Metabolites identified by LC-MS/MS across pooled tissues of chinaberry (Melia azedarach)

Melia azedarach, the chinaberry or Persian lilac, is a tree of the mahogany family related to neem. Material from several of its tissues was profiled together by liquid chromatography with tandem mass spectrometry, and compounds were named by matching fragmentation spectra against reference libraries. The result is a reference list of what the plant contains, not a comparison between tissues or conditions.

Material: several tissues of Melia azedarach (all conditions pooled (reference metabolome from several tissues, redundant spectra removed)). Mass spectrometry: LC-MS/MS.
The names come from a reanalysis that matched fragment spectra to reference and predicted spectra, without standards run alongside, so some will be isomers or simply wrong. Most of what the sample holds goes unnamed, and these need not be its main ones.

- 3,4,5-Trimethoxyphenol
- 4-p-Coumaroylquinic acid
- 5'-Methylthioadenosine
- Aspartic acid
- Choline
- Citric acid
- Epigallocatechin
- Isofraxidin
- Jasmonic acid
- Loliolide
- Malic acid
- Mucic acid
- N-Acetylphenylalanine
- N6-Threonylcarbamoyladenosine
- Pantothenic acid
- Phenylalanine
- Riboflavin

The identified compounds are mostly widespread plant metabolites: organic acids of the citric acid cycle (citric and malic acid), amino acids, vitamins that are cofactor precursors such as riboflavin and pantothenic acid, and the jasmonate signalling hormone jasmonic acid. Phenylpropanoid-derived compounds include a caffeoylquinic-acid relative (4-p-coumaroylquinic acid), the coumarin isofraxidin and the flavan-3-ol epigallocatechin, while loliolide is a carotenoid breakdown product common in plants. The limonoid triterpenoids for which the Meliaceae are best known are poorly represented in spectral libraries, so library matching is likely to under-report them.